# Zwint – Outer kinetochore KNL1 complex subunit ZWINT, Mus musculus

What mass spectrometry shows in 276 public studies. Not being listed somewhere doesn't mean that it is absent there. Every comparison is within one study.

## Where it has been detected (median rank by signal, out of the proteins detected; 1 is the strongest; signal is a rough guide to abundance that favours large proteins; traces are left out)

primary neurons [#1400 of 9200 (1 study)]
spinal cord neural stem cells [#1200 of 5400 (1 study)]
pluripotent stem cells [#1500 of 7000 (1 study)]
Pfa1 cells [#1200 of 4100 (1 study)]
lymph node T cells [#1700 of 7000 (1 study)]
somites [#1900 of 7500 (1 study)]
spinal cord stem cell cultures [#1900 of 7700 (1 study)]
posterior presomitic mesoderm [#1900 of 7400 (1 study)]
KPK cells [#1300 of 3700 (1 study)]
embryo [#1700 of 5700 (1 study)]
mammary tumor cells [#1200 of 2700 (1 study)]
renal proximal tubule cells [#1000 of 2000 (1 study)]
lens [#1300 of 3200 (1 study)]
ML-1 cells [#1900 of 7000 (1 study)]
hematopoietic progenitor cells [#1900 of 6600 (1 study)]
anterior presomitic mesoderm [#2000 of 7500 (1 study)]
CT26 cells [#1100 of 2100 (1 study)]
cultured hippocampal neurons [#1600 of 4400 (1 study)]
CLU177 cells [#1600 of 4100 (1 study)]
embryonic stem cells [#1800 of 5000 (25 studies, middle half 1300 to 2000)]
spermatogonia [#2000 of 5900 (2 studies, 1100 to 2800)]
colon [#2400 of 8800 (3 studies, 2200 to 6900)]
neocortex [#1900 of 5100 (1 study)]
RAW264.7 cells (Mus musculus with Streptococcus suis) [#1400 of 2800 (1 study)]
Neuro-2a cells [#2300 of 6900 (3 studies, 2100 to 3000)]
head [#2100 of 5800 (1 study)]
retinal progenitor cells [#1900 of 4700 (1 study)]
NIH-3T3 cells [#2000 of 5300 (6 studies, 1500 to 3600)]
preCFU-E bone marrow progenitors [#1900 of 4400 (1 study)]
primary myoblasts [#2200 of 6000 (1 study)]
pre-B cells [#1600 of 3100 (1 study)]
Pfa1 embryonic fibroblasts [#1500 of 2800 (1 study)]
lung adenocarcinoma cells [#2200 of 5500 (1 study)]
CD4+ T cells [#2600 of 7100 (5 studies, 2100 to 4700)]
cerebral cortex [#2500 of 6500 (6 studies, 1700 to 3400)]
gastruloids [#2200 of 5000 (1 study)]
pancreatic cancer cells [#2600 of 7100 (1 study)]
dorsal root ganglion [#2800 of 7900 (3 studies, 2500 to 3200)]
embryonic fibroblasts [#2500 of 6400 (17 studies, middle half 1900 to 3500)]
B16 cells [#2400 of 5600 (1 study)]
thalamus [#3000 of 8800 (1 study)]
mIMCD3 cells [#2400 of 5400 (1 study)]
LLC cells [#2400 of 5500 (1 study)]
MIN6 cells [#3000 of 8300 (1 study)]
blood progenitor cells [#3000 of 8300 (1 study)]
cerebellum [#2400 of 5500 (3 studies, 200 to 3100)]
neuroblastoma tumor [#3000 of 8200 (2 studies, 2800 to 3300)]
retina [#2600 of 6100 (3 studies, 1800 to 4100)]
hypothalamus [#2600 of 6000 (7 studies, 81 to 3300)]
prefrontal cortex [#2500 of 5600 (4 studies, 1400 to 3400)]
GT1-7 cells [#2100 of 3700 (1 study)]
B cells [#3000 of 7500 (1 study)]
bone marrow-derived macrophages [#2700 of 6200 (4 studies, 1900 to 4100)]
B16-F10 cells [#2900 of 7400 (1 study)]
MH22a cells [#2700 of 6300 (1 study)]
KP-1 cells [#2100 of 3600 (1 study)]
pancreatic cancer organoids [#2500 of 5100 (1 study)]
cortex [#2900 of 6700 (1 study)]
T cells [#2900 of 6800 (2 studies, 2700 to 3200)]
small cell lung cancer cells [#2700 of 5700 (1 study)]
CGR8 cells [#2800 of 6000 (1 study)]
muscle [#2100 of 3500 (1 study)]
spermatocytes [#3000 of 7000 (1 study)]
mini-oocytes [#2900 of 6000 (1 study)]
striatum [#3000 of 6700 (4 studies, 2900 to 3600)]
embryonic cerebral cortex [#2700 of 5300 (1 study)]
brain [#2900 of 6100 (21 studies, middle half 2200 to 3200)]
kidney medullary cells [#2400 of 4200 (1 study)]
N9 microglia [#3000 of 6300 (1 study)]
Hepa 1-6 cells [#3000 of 6100 (2 studies, 2900 to 3000)]
macrophages [#2800 of 5500 (2 studies, 2300 to 3300)]
spleen [#3400 of 7900 (4 studies, 2600 to 5800)]
preMegE bone marrow progenitors [#2500 of 4200 (1 study)]
CD8+ T cells [#3100 of 6600 (11 studies, middle half 2500 to 3500)]
BMA3.1A7 cells [#2900 of 5500 (1 study)]
liver sinusoidal endothelial cells [#3100 of 6500 (1 study)]
iKras PDAC cells [#2800 of 5100 (1 study)]
neural retina [#3100 of 6200 (2 studies, 2700 to 3500)]
femur [#3100 of 6200 (1 study)]
cortical neurons [#3100 of 6000 (5 studies, 2500 to 4000)]
embryo head [#3500 of 7400 (1 study)]
Th2 cells [#3400 of 7200 (2 studies, 2400 to 4500)]
NSC-34 cells [#3200 of 6300 (1 study)]
hippocampus [#3100 of 5500 (12 studies, middle half 2500 to 3800)]
brown adipose tissue [#3400 of 7000 (2 studies, 2200 to 4700)]
activated B cells [#3600 of 7800 (2 studies, 2300 to 4900)]
cytotoxic T cells [#3400 of 6600 (5 studies, 2600 to 3800)]
dentate gyrus granule cell layer [#2600 of 3700 (1 study)]
AML12 cells [#2700 of 4100 (3 studies, 2000 to 3500)]
Hoxb8-derived macrophages [#2800 of 4300 (1 study)]
BV-2 cells [#3300 of 6200 (3 studies, 3100 to 3500)]
neural stem cells [#2700 of 4000 (3 studies, 1400 to 3700)]
tenocytes [#3400 of 6200 (1 study)]
round spermatids [#3600 of 7000 (1 study)]
primary hepatocytes [#3000 of 4900 (2 studies, 2700 to 3300)]
Hoxb8 progenitor cells [#3000 of 4800 (1 study)]
ovary [#3900 of 7900 (1 study)]
blastocyst [#3100 of 5100 (2 studies, 2100 to 4100)]
Ba/F3 cells [#3200 of 5300 (2 studies, 2900 to 3400)]
cultured microglia [#3700 of 7000 (1 study)]
MutuDC cells [#3600 of 6400 (1 study)]
hippocampal neurons [#3800 of 7300 (2 studies, 2700 to 5000)]
lung fibroblasts [#3800 of 7100 (1 study)]
kidney [#4000 of 7900 (5 studies, 1900 to 6500)]
visceral adipose tissue [#4400 of 8700 (1 study)]
subcutaneous adipose tissue [#4400 of 8700 (1 study)]
immortalized bone marrow-derived macrophages [#3300 of 5100 (3 studies, 2100 to 3400)]
thymus [#4200 of 8000 (1 study)]
cortical neurons (Mus musculus with West Nile virus) [#3300 of 4800 (1 study)]
heart [#3300 of 4900 (3 studies, 1300 to 3400)]
testis [#4000 of 7200 (5 studies, 2600 to 4700)]
LM3 cells [#3700 of 5800 (1 study)]
γδT17 cells [#3800 of 6100 (1 study)]
RAW264.7 cells [#3900 of 6200 (1 study)]
lung [#3800 of 5800 (2 studies, 1800 to 5700)]
E0771 cells [#3900 of 6000 (1 study)]
Th17 cells [#3900 of 6000 (1 study)]
AML cells [#3800 of 5600 (1 study)]
pelvis [#4000 of 6100 (1 study)]
cortical astrocytes [#4200 of 6500 (1 study)]
J774A.1 cells [#4100 of 5900 (1 study)]
muscle stem cells [#4700 of 6900 (1 study)]
hepatoma cells [#5400 of 8600 (1 study)]
fibroblasts [#5400 of 7900 (1 study)]
pancreas [#5500 of 7900 (1 study)]

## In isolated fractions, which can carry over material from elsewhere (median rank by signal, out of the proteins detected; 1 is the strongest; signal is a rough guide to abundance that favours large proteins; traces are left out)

stem cells, chromatin [#820 of 4300 (1 study)]
embryonic stem cells, chromatin [#2000 of 7900 (1 study)]
embryonic stem cells, nucleus [#1900 of 6700 (1 study)]

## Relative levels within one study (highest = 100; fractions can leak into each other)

BV-2 cells 100, cultured microglia 56, microglia 6
brain 100, liver 34, kidney 31

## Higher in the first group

activated vs naive, in primary B cells from mouse lymph nodes: 9.1× (n=3)
LPS and IL-4 (24 h) vs naive, in CD19+ B cells sorted from lymph nodes of adult C57BL/6 mice: 7.9× (n=3)
anti-CD40 (40 h) vs naive, in B cells purified from lymph nodes of adult C57BL/6 mice: 3.9× (n=3)
anti-CD40 + IL-4 (40 h) vs naive, in B cells purified from lymph nodes of adult C57BL/6 mice: 16× (n=3)
anti-IgM (40 h) vs naive, in B cells purified from lymph nodes of adult C57BL/6 mice: 12× (n=3)
anti-IgM + anti-CD40 (40 h) vs naive, in B cells purified from lymph nodes of adult C57BL/6 mice: 12× (n=3); this study has 2 more such comparisons
T-cadherin siRNA vs control siRNA, in C2C12 mouse myotubes: 1.5× (n=4)
CD3/CD28 stimulation for 48 h vs not stimulated, Foxk1 knockout, in CD8+ T cells from wild-type mice: 3.6× (n=4)
DSS colitis day 10 vs healthy, in decellularized extracellular matrix of colon from mice: 1.6× (n=5)
10 µM remdesivir vs infected DMSO control, in mouse H2.35 liver epithelial cells: 2.2× (n=3)
LPS (24 h) vs untreated, in Kdm5b knockout cells, in immortalized adult-derived mouse microglial (IMG) cells: 2.6× (n=3)
wild-type Citrobacter rodentium infection vs uninfected, in intestinal epithelial cells isolated from the colon of mice: 1.7× (n=2)
4 weeks vs 1 week of age, in kidney of C57BL/6J mice: 3.7× (n=10)
ethanol vs untreated, in wild-type cells, in mouse kidney medullary (KM) cells: 1.9× (n=3)
K6W-Ub transgenic vs wild type, at postnatal day 1, in whole lenses of postnatal day 1 C57BL/6J mice: 1.4× (n=3)
CCl4 vs olive oil control, in liver of male C57BL/6 mice: 1.9× (n=3)
4 weeks vs 1 week of age, in liver of C57BL/6J mice: 2.4× (n=10)
high-fat diet vs normal chow diet, in liver of mice: 1.8× (n=8)
low arginine vs normal arginine medium, both with GCN2iB, in mouse MBEC4 brain microvascular endothelial cells: 1.6× (n=3)
4F mini-oocytes (day 21) vs in vivo fully grown oocytes, in oocyte-like cells (mini-oocytes) induced in culture from mouse embryonic stem cells vs fully grown oocytes collected from ovaries of mice: 2× (n=3)
8F mini-oocytes (day 21) vs in vivo fully grown oocytes, in oocyte-like cells (mini-oocytes) induced in culture from mouse embryonic stem cells vs fully grown oocytes collected from ovaries of mice: 4.1× (n=3)
valinomycin with oleic acid vs valinomycin alone, in mouse NIH-3T3 fibroblasts: quantified only in Valinomycin + oleic acid (n=3)
postnatal day 15 vs day 10, in oocytes isolated from mouse ovaries: 2.2× (n=6)
cerulein-induced acute pancreatitis vs sham, in pancreas of mice: 2.9× (n=6)
24 h 2D culture of primary hepatocytes vs whole liver, in primary hepatocytes isolated from liver of adult male C57BL/6NTac mice and 2D-cultured vs liver of adult male C57BL/6NTac mice: quantified only in Cultured 24 h (n=8)
Psmb7 knockout vs ROSA control knockout, untreated, in RAW264.7-Dox-Cas9 mouse macrophage cells with Cas9 induced by doxycycline: 2.4× (n=3)
Psmb7 knockout vs ROSA control knockout, both stimulated with LPS, in RAW264.7-Dox-Cas9 mouse macrophage cells with Cas9 induced by doxycycline: 3.1× (n=3)
early pachytene vs zygotene spermatocytes, in sorted male germ cells from mouse testis: 1.7× (n=3)
cold (5 °C) vs thermoneutral (30 °C), 3 weeks, in subcutaneous white adipose tissue of male C57BL/6J mice: 1.7× (n=5)
NHWD870 (4 mg/kg, 3 weeks) vs untreated, in testis of six-week-old male C57 mice: 1.3× (n=3)

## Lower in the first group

Myc knockout vs control, in splenic follicular B cells from mice, sorted and activated in culture with anti-IgM and IL-4 for 24 h: 1.6× (n=3)
TLR9 ligand added vs none, in wild-type B cells stimulated with anti-IgM and anti-CD40, in splenic CD23+ B cells from mice, purified and stimulated in vitro: 1.7× (n=4)
TLR9 ligand added vs none, in Rock1 knockout B cells stimulated with anti-IgM and anti-CD40, in splenic CD23+ B cells from mice, purified and stimulated in vitro: 1.8× (n=4)
LPS plus dexamethasone vs LPS alone (24 h), in bone marrow-derived macrophages differentiated in vitro with M-CSF from C57BL/6J mice: 1.6× (n=4)
Zbed6 knockout vs wild type, in C2C12 mouse myoblast cells: 2×
Igf2 GGCT motif deletion vs wild type, in C2C12 mouse myoblast cell lysates: 2.2×
NMDA-induced chemical LTD vs untreated, in primary cortical neurons cultured from E16.5 C57BL/6 mouse embryos: 1.4× (n=4)
Beng50 vs untreated, wild-type cells, in cultured mouse cells with wild-type ZNG1: 2× (n=4)
200 nM halofuginone (5 h) vs untreated, in eIF2α S/S cells, in mouse embryonic fibroblasts with wild-type eIF2α (S/S): 1.4× (n=2)
200 nM halofuginone (5 h) vs untreated, in eIF2α A/A cells, in mouse embryonic fibroblasts with non-phosphorylatable eIF2α (S51A, A/A): 1.5× (n=2)
epiblast-like stem cells (72 h) vs 2iL ground state, in mouse E14Tg2a embryonic stem cells: 1.7× (n=3)
heterozygous Chchd10 mutant knock-in vs wild type, in heart tissue of mice: 1.3× (n=4)
NPLC0393 vs no NPLC0393, both with CCl4, in liver of male C57BL/6 mice: 1.7× (n=3)
Ndufs4 knockout vs non-targeting control, in allograft tumors of mouse melanoma cells grown in C57BL/6 mice: 1.4× (n=4)
anoxia vs normoxia, both in soft collagen matrix, in NIH 3T3 mouse fibroblasts embedded in 3D collagen type I matrices: 1.8× (n=3)
postnatal day 5 vs day 2, in oocytes isolated from mouse ovaries: 2.4× (n=6)
round spermatids vs late diplotene spermatocytes, in sorted male germ cells from mouse testis: 2.3× (n=3)
zygotene vs leptotene spermatocytes, in sorted male germ cells from mouse testis: 2× (n=3)
early diplotene vs late pachytene spermatocytes, in sorted male germ cells from mouse testis: 1.6× (n=3)

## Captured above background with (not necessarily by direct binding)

Advillin-Cre TurboID vs Cre-negative control, both given biotin water, in streptavidin pull-downs from L3-L5 dorsal root ganglia of adult mice fed biotin water: quantified only in TurboID neurons (n=8)
FLAG-Eif4a2 PTC pull-down vs empty FLAG vector, in anti-FLAG pull-downs from Eif4a2-knockout mouse embryonic stem cells: 16× (n=3)
biotin-labelled p300 proximity pull-down vs no-biotin control, in streptavidin pull-downs from mouse embryonic stem cells expressing a p300 proximity-labelling fusion: quantified only in Plus biotin (n=6)
Anxa1-Cre APEX2 pull-down vs Cre-negative control, Lrrk2 G2019S vehicle, in streptavidin pull-downs of APEX2-biotinylated proteins from the substantia nigra pars compacta of adult mice with Anxa1-Cre-targeted dopamine neurons: quantified only in G2019S vehicle (n=3)

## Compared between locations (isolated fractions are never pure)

kidney vs brain, in Mus musculus: 3.3× lower (n=2)
liver vs brain, in Mus musculus: 3× lower (n=2)
preCFU-E vs preMegE, both wild type, in Mus musculus: 1.7× higher (n=3)

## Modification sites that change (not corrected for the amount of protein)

S193 phosphorylation (Q9CQU5): EPO vs untreated, wild-type JAK2, in mouse Ba/F3 pro-B cells expressing JAK2: 2.8× higher (n=4)
S216 phosphorylation (Q9CQU5): BCNU and auranofin (2 h) vs untreated, both stimulated with insulin, in 3T3-L1 adipocytes differentiated in culture from fibroblasts: 1.6× lower (n=4)
S216 phosphorylation (Q9CQU5): TNF vs untreated, both insulin-stimulated, in mouse 3T3-L1 adipocytes differentiated in culture: 1.7× higher (n=4)
S216 phosphorylation (Q9CQU5): antimycin A vs untreated, both insulin-stimulated, in mouse 3T3-L1 adipocytes differentiated in culture: 1.7× higher (n=4)
S216 phosphorylation (Q9CQU5): antimycin A vs untreated, both unstimulated, in mouse 3T3-L1 adipocytes differentiated in culture: 1.9× higher (n=4)
S216 phosphorylation (Q9CQU5): etoposide (0.5 µM, 4 h) vs untreated, in mouse embryonic stem cells grown in SILAC medium: 1.8× higher (n=2)
S216 phosphorylation (UID54849): 0.1 Gy X-rays vs unirradiated, 24 h after irradiation, in mouse IB10 embryonic stem cells: 1.5× lower (n=6)